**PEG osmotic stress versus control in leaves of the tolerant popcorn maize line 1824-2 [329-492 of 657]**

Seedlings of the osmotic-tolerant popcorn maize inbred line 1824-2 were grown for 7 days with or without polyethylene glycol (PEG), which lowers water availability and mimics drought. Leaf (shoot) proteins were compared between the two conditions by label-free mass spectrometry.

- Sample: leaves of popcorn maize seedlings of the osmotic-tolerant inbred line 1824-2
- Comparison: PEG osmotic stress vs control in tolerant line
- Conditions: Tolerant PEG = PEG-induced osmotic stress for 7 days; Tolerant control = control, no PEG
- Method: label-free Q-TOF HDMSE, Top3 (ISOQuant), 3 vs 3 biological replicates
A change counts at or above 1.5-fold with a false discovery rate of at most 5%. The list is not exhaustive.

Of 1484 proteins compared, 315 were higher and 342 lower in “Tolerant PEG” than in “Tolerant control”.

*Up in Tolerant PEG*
{"gene": "LOC100286309", "name": "Tr-type G domain-containing protein", "fold": "2.3x"}
{"gene": "LOC100383653", "name": "Clp R domain-containing protein", "fold": "2.3x"}
{"gene": "LOC541780", "name": "Chaperone protein ClpB1", "fold": "2.3x"}
{"gene": "LOC542588", "name": "Nucleosome assembly protein 1", "fold": "2.3x"}
{"gene": "LOC100285769", "name": "60S ribosomal protein L30", "fold": "2.3x"}
{"gene": "LOC100281089", "name": "4-coumarate--CoA ligase", "fold": "2.3x"}
{"gene": "KWL1", "name": "Kiwellin-1", "fold": "2.3x"}
{"gene": "LOC100280237", "name": "Ribonuclease", "fold": "2.3x"}
{"gene": "Ann6", "name": "Annexin", "fold": "2.3x"}
{"gene": "ADH1", "name": "Alcohol dehydrogenase 1", "fold": "2.3x"}
{"gene": "LOC100275372", "name": "Hydroxyproline-rich glycoprotein family protein", "fold": "2.3x"}
{"gene": "ZEAMMB73_Zm00001d045450", "name": "3-phosphoshikimate 1-carboxyvinyltransferase", "fold": "2.3x"}
{"gene": "LOC100283475", "name": "Peptidyl-prolyl cis-trans isomerase", "fold": "2.2x"}
{"gene": "LOC100192778", "name": "60S ribosomal protein L22-2", "fold": "2.2x"}
{"gene": "LOC100282701", "name": "Anther-specific proline-rich protein APG", "fold": "2.2x"}
{"gene": "LOC100273121", "name": "Carboxypeptidase", "fold": "2.2x"}
{"gene": "A0A804MFN3", "name": "Nucleoside diphosphate kinase", "fold": "2.2x"}
{"gene": "LOC100194385", "name": "Xylose isomerase", "fold": "2.2x"}
{"gene": "LOC100282772", "name": "30S ribosomal protein S3_ chloroplastic", "fold": "2.2x"}
{"gene": "LOC100192351", "name": "Asparagine synthetase [glutamine-hydrolyzing]", "fold": "2.2x"}
{"gene": "A0A804PQJ8", "name": "AAA+ ATPase domain-containing protein", "fold": "2.2x"}
{"gene": "LOC100382182", "name": "Pyrophosphate--fructose 6-phosphate 1-phosphotransferase subunit beta", "fold": "2.2x"}
{"gene": "LOC100273311", "name": "Aspartate aminotransferase", "fold": "2.2x"}
{"gene": "LOC100283974", "name": "S5 DRBM domain-containing protein", "fold": "2.2x"}
{"gene": "A0A804LD34", "name": "Small ribosomal subunit protein uS2", "fold": "2.2x"}
{"gene": "A0A804UFE3", "name": "Importin subunit alpha", "fold": "2.2x"}
{"gene": "LOC100285887", "name": "L-ascorbate peroxidase", "fold": "2.2x"}
{"gene": "LOC103639139", "name": "Putative nucleolar protein 5-1", "fold": "2.2x"}
{"gene": "LOC100216585", "name": "Acireductone dioxygenase", "fold": "2.2x"}
{"gene": "TUBB2", "name": "Tubulin beta-2 chain", "fold": "2.2x"}
{"gene": "LOC100284109", "name": "Ribosome-recycling factor_ chloroplastic", "fold": "2.1x"}
{"gene": "LOC542232", "name": "Auxin-binding protein", "fold": "2.1x"}
{"gene": "LOC100280317", "name": "Chaperone protein dnaJ 3", "fold": "2.1x"}
{"gene": "LOC100381785", "name": "RNA helicase", "fold": "2.1x"}
{"gene": "LOC100273860", "name": "Glutaredoxin-dependent peroxiredoxin", "fold": "2.1x"}
{"gene": "LOC100285213", "name": "Heat shock 70 kDa protein 14", "fold": "2.1x"}
{"gene": "LOC542702", "name": "phospholipase D", "fold": "2.1x"}
{"gene": "LOC100194161", "name": "L-ascorbate peroxidase", "fold": "2.1x"}
{"gene": "LOC103639131", "name": "Nucleolar protein 56", "fold": "2.1x"}
{"gene": "LOC542146", "name": "RNA helicase", "fold": "2.1x"}
{"gene": "LOC100286188", "name": "Temperature-induced lipocalin-1", "fold": "2.1x"}
{"gene": "LOC100383873", "name": "Cullin-associated NEDD8-dissociated protein 1", "fold": "2.1x"}
{"gene": "LOC100193297", "name": "Macro domain-containing protein", "fold": "2.1x"}
{"gene": "LOC100281767", "name": "Beta-amylase", "fold": "2x"}
{"gene": "LOC100285259", "name": "Alpha-1_4 glucan phosphorylase", "fold": "2x"}
{"gene": "LOC100285108", "name": "Histidine kinase/HSP90-like ATPase domain-containing protein", "fold": "2x"}
{"gene": "LOC100286003", "name": "Heat shock protein 90-6 mitochondrial", "fold": "2x"}
{"gene": "LOC100282815", "name": "UspA domain-containing protein", "fold": "2x"}
{"gene": "LOC100273823", "name": "Anion-transporting ATPase-like domain-containing protein", "fold": "2x"}
{"gene": "LOC100285725", "name": "ABA-responsive protein", "fold": "2x"}
{"gene": "LOC100281785", "name": "Long-chain-fatty-acid--CoA ligase", "fold": "2x"}
{"gene": "LOC100283841", "name": "Obg-like ATPase 1", "fold": "2x"}
{"gene": "LOC100283390", "name": "Grx_S17-glutaredoxin subgroup II", "fold": "2x"}
{"gene": "LOC542459", "name": "S-(hydroxymethyl)glutathione dehydrogenase", "fold": "2x"}
{"gene": "LOC100280362", "name": "Alpha/beta-Hydrolases superfamily protein", "fold": "2x"}
{"gene": "IPP_1", "name": "inorganic diphosphatase", "fold": "2x"}
{"gene": "A0A804M720", "name": "Mevalonate kinase", "fold": "2x"}
{"gene": "PDIL2-1", "name": "protein disulfide-isomerase", "fold": "2x"}
{"gene": "LOC100193220", "name": "Putative aldehyde dehydrogenase MIS1", "fold": "2x"}
{"gene": "LOC100275940", "name": "Nucleic acid-binding OB-fold-like protein", "fold": "2x"}
{"gene": "LOC100280481", "name": "Lactoylglutathione lyase", "fold": "1.9x"}
{"gene": "LOC103627222", "name": "Peptidyl-prolyl cis-trans isomerase", "fold": "1.9x"}
{"gene": "LOC100274092", "name": "Dolichyl-diphosphooligosaccharide--protein glycosyltransferase 48 kDa subunit", "fold": "1.9x"}
{"gene": "LOC100273774", "name": "isoleucine--tRNA ligase", "fold": "1.9x"}
{"gene": "LOC103649688", "name": "Alba DNA/RNA-binding protein", "fold": "1.9x"}
{"gene": "LOC100274119", "name": "Aspartate aminotransferase", "fold": "1.9x"}
{"gene": "LOC100282981", "name": "Glyceraldehyde-3-phosphate dehydrogenase", "fold": "1.9x"}
{"gene": "ZEAMMB73_Zm00001d014792", "name": "Shepherd-like1", "fold": "1.9x"}
{"gene": "lox3", "name": "Lipoxygenase", "fold": "1.9x"}
{"gene": "LOC606722", "name": "anthranilate synthase", "fold": "1.9x"}
{"gene": "LOC100216891", "name": "DNA replication licensing factor MCM5", "fold": "1.9x"}
{"gene": "LOC100273971", "name": "RanBD1 domain-containing protein", "fold": "1.9x"}
{"gene": "LOC100274502", "name": "Serine-threonine kinase receptor-associated protein", "fold": "1.9x"}
{"gene": "LOC100382075", "name": "60S ribosomal protein L4-1", "fold": "1.9x"}
{"gene": "asn3", "name": "Asparagine synthetase [glutamine-hydrolyzing]", "fold": "1.9x"}
{"gene": "LOC103643996", "name": "Aluminum induced protein with YGL and LRDR motifs", "fold": "1.9x"}
{"gene": "LOC100273907", "name": "Lysine--tRNA ligase", "fold": "1.8x"}
{"gene": "rf2b", "name": "Aldehyde dehydrogenase2", "fold": "1.8x"}
{"gene": "LOC100216924", "name": "Cytochrome b5", "fold": "1.8x"}
{"gene": "ZEAMMB73_Zm00001d031856", "name": "Glutaredoxin-C5 chloroplastic", "fold": "1.8x"}
{"gene": "LOC103639054", "name": "40S ribosomal protein S19", "fold": "1.8x"}
{"gene": "LOC542379", "name": "4-hydroxy-tetrahydrodipicolinate synthase", "fold": "1.8x"}

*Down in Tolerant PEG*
{"symbol": "LOC103626952", "name": "signal peptidase I", "fold": "3.1x"}
{"symbol": "LOC542205", "name": "DANA2", "fold": "3.1x"}
{"symbol": "LOC100191222", "name": "Triosephosphate isomerase", "fold": "3.1x"}
{"symbol": "PIP2-3", "name": "Aquaporin PIP2-3", "fold": "3x"}
{"symbol": "LOC100283424", "name": "Putative carboxylesterase 2", "fold": "3x"}
{"symbol": "LOC100191155", "name": "Uncharacterized protein", "fold": "3x"}
{"symbol": "rf2c", "name": "Aldehyde dehydrogenase3", "fold": "2.9x"}
{"symbol": "LOC100192026", "name": "Heparanase-like protein 1", "fold": "2.9x"}
{"symbol": "LOC103636117", "name": "Rubisco LSMT substrate-binding domain-containing protein", "fold": "2.9x"}
{"symbol": "LOC100283777", "name": "S1 motif domain-containing protein", "fold": "2.9x"}
{"symbol": "PIP2-4", "name": "Aquaporin PIP2-4", "fold": "2.9x"}
{"symbol": "ZEAMMB73_Zm00001d042022", "name": "Peroxidase", "fold": "2.9x"}
{"symbol": "ZEAMMB73_Zm00001d031621", "name": "5'-methylthioadenosine/S-adenosylhomocysteine nucleosidase 2", "fold": "2.9x"}
{"symbol": "LOC100383193", "name": "Protein plastid transcriptionally active 16_ chloroplastic", "fold": "2.9x"}
{"symbol": "LOC100283215", "name": "14-3-3 domain-containing protein", "fold": "2.8x"}
{"symbol": "A0A804PM63", "name": "Uncharacterized protein", "fold": "2.8x"}
{"symbol": "LOC103627358", "name": "glycerophosphodiester phosphodiesterase", "fold": "2.8x"}
{"symbol": "ZEAMMB73_Zm00001d026501", "name": "Glutamine synthetase", "fold": "2.8x"}
{"symbol": "LOC100282489", "name": "Alternative NAD(P)H-ubiquinone oxidoreductase C1_ chloroplastic/mitochondrial", "fold": "2.8x"}
{"symbol": "LOC100281700", "name": "Aldehyde dehydrogenase", "fold": "2.8x"}
{"symbol": "BMY1", "name": "Beta-amylase", "fold": "2.8x"}
{"symbol": "ZEAMMB73_Zm00001d003016", "name": "Phenylalanine ammonia-lyase", "fold": "2.7x"}
{"symbol": "ZEAMMB73_Zm00001d009967", "name": "UDP-sulfoquinovose synthase chloroplastic", "fold": "2.7x"}
{"symbol": "LOC100147735", "name": "AAA+ ATPase domain-containing protein", "fold": "2.7x"}
{"symbol": "LOC100383416", "name": "Chaperone protein ClpC1 chloroplastic", "fold": "2.7x"}
{"symbol": "LOC100273781", "name": "UDP-glucuronate decarboxylase", "fold": "2.7x"}
{"symbol": "LOC100284812", "name": "GrpE protein homolog", "fold": "2.7x"}
{"symbol": "ndhJ", "name": "NAD(P)H-quinone oxidoreductase subunit J, chloroplastic", "fold": "2.7x"}
{"symbol": "LOC100283284", "name": "Cysteine protease 1", "fold": "2.7x"}
{"symbol": "ZEAMMB73_Zm00001d029457", "name": "protein-disulfide reductase", "fold": "2.7x"}
{"symbol": "LOC100285201", "name": "Aminotransferase class I/classII domain-containing protein", "fold": "2.7x"}
{"symbol": "LOC103639463", "name": "Mitochondrial outer membrane protein porin 2", "fold": "2.6x"}
{"symbol": "LOC100285183", "name": "Subtilisin-like protease", "fold": "2.6x"}
{"symbol": "LOC100101531", "name": "Glucose-1-phosphate adenylyltransferase", "fold": "2.6x"}
{"symbol": "LOC100273481", "name": "Alpha/beta hydrolase fold-3 domain-containing protein", "fold": "2.6x"}
{"symbol": "psbC", "name": "Photosystem II CP43 reaction center protein", "fold": "2.6x"}
{"symbol": "LOC100217217", "name": "thioredoxin-dependent peroxiredoxin", "fold": "2.6x"}
{"symbol": "ZEAMMB73_Zm00001d030346", "name": "Hsp20/alpha crystallin family protein", "fold": "2.5x"}
{"symbol": "LOC100192522", "name": "Chitinase 1", "fold": "2.5x"}
{"symbol": "LOC100274416", "name": "V-type proton ATPase subunit C", "fold": "2.5x"}
{"symbol": "LOC100192779", "name": "Plastocyanin", "fold": "2.5x"}
{"symbol": "LOC100274453", "name": "Chlorophyll a-b binding protein_ chloroplastic", "fold": "2.5x"}
{"symbol": "LOC100191894", "name": "shikimate dehydrogenase (NADP(+))", "fold": "2.5x"}
{"symbol": "rbcL", "name": "Ribulose bisphosphate carboxylase large chain", "fold": "2.5x"}
{"symbol": "LOC100191560", "name": "ATP-dependent zinc metalloprotease FTSH 6 chloroplastic", "fold": "2.5x"}
{"symbol": "GLU2", "name": "4-hydroxy-7-methoxy-3-oxo-3,4-dihydro-2H-1,4-benzoxazin-2-yl glucoside beta-D-glucosidase 2, chloroplastic", "fold": "2.5x"}
{"symbol": "A0A804PMY3", "name": "Photosystem II protein D1", "fold": "2.5x"}
{"symbol": "LOC100286153", "name": "5-methyltetrahydropteroyltriglutamate--homocysteine S-methyltransferase", "fold": "2.4x"}
{"symbol": "LOC541705", "name": "Pyruvate dehydrogenase E1 component subunit beta", "fold": "2.4x"}
{"symbol": "LOC103647867", "name": "Ras-related protein RABH1e", "fold": "2.4x"}
{"symbol": "LOC541791", "name": "Photosystem I reaction center subunit II_ chloroplastic", "fold": "2.4x"}
{"symbol": "LOC100192117", "name": "Pathogenesis-related protein 10", "fold": "2.4x"}
{"symbol": "ZEAMMB73_Zm00001d023990", "name": "Putative alcohol dehydrogenase superfamily protein", "fold": "2.4x"}
{"symbol": "LOC118471889", "name": "Glutathione S-transferase", "fold": "2.4x"}
{"symbol": "LOC100191549", "name": "Glutamate decarboxylase", "fold": "2.4x"}
{"symbol": "B4FRC6", "name": "Peptidase A1 domain-containing protein", "fold": "2.3x"}
{"symbol": "LOC103645956", "name": "Protein ECERIFERUM 26-like", "fold": "2.3x"}
{"symbol": "LOC100282124", "name": "Peroxidase", "fold": "2.3x"}
{"symbol": "LOC100284265", "name": "Eukaryotic translation initiation factor 3 subunit E", "fold": "2.3x"}
{"symbol": "LOC103646865", "name": "Fe-S cluster assembly factor HCF101_ chloroplastic", "fold": "2.3x"}
{"symbol": "LOC542716", "name": "Chlorophyll a-b binding protein_ chloroplastic", "fold": "2.3x"}
{"symbol": "LOC100282099", "name": "PRA1 family protein", "fold": "2.2x"}
{"symbol": "LOC100217168", "name": "GrpE protein homolog", "fold": "2.2x"}
{"symbol": "LOC541700", "name": "6-phosphogluconate dehydrogenase_ decarboxylating", "fold": "2.2x"}
{"symbol": "LOC100274532", "name": "Lecithin-cholesterol acyltransferase-like 1", "fold": "2.2x"}
{"symbol": "PIP2-2", "name": "Aquaporin PIP2-2", "fold": "2.2x"}
{"symbol": "LOC100274483", "name": "Dihydrolipoamide acetyltransferase component of pyruvate dehydrogenase complex", "fold": "2.2x"}
{"symbol": "LOC100382451", "name": "30S ribosomal protein S6 alpha chloroplastic", "fold": "2.1x"}
{"symbol": "LOC100279982", "name": "Uncharacterized protein", "fold": "2.1x"}
{"symbol": "LOC100193614", "name": "Glutamate dehydrogenase", "fold": "2.1x"}
{"symbol": "A0A804N6L9", "name": "Alpha-galactosidase", "fold": "2.1x"}
{"symbol": "LOC100276033", "name": "ACT domain-containing protein ACR", "fold": "2.1x"}
{"symbol": "LOC100274472", "name": "Glutamate-oxaloacetate transaminase5", "fold": "2.1x"}
{"symbol": "ZEAMMB73_Zm00001d003894", "name": "Double Clp-N motif-containing P-loop nucleoside triphosphate hydrolase superfamily protein", "fold": "2.1x"}
{"symbol": "LOC100217145", "name": "peptidylprolyl isomerase", "fold": "2.1x"}
{"symbol": "LOC100280148", "name": "beta-glucosidase", "fold": "2.1x"}
{"symbol": "LOC100282128", "name": "Short chain alcohol dehydrogenase1", "fold": "2.1x"}
{"symbol": "LOC103630297", "name": "RuBisCO large subunit-binding protein subunit alpha_ chloroplastic", "fold": "2.1x"}
{"symbol": "LOC100273146", "name": "ABC transporter I family member 6 chloroplastic", "fold": "2.1x"}
{"symbol": "LOC100502086", "name": "Tubulin beta chain", "fold": "2.1x"}
{"symbol": "rpl14", "name": "Large ribosomal subunit protein uL14c", "fold": "2.1x"}
{"symbol": "LOC542117", "name": "tryptophan synthase", "fold": "2x"}